# Ubiquitin carboxyl-terminal hydrolase (UCHL3) in Salmo salar

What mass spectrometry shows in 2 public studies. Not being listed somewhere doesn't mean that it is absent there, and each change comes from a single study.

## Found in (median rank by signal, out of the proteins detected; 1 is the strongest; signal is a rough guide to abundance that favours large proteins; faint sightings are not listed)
  skin mucus; no. 540 of 860 (1 study)
  pituitary gland; no. 2300 of 9400 (1 study)
  medulla oblongata; no. 2300 of 9100 (1 study)
  telencephalon; no. 2400 of 9700 (1 study)
  cerebellum; no. 2500 of 9300 (1 study)
  optic tectum; no. 3000 of 9400 (1 study)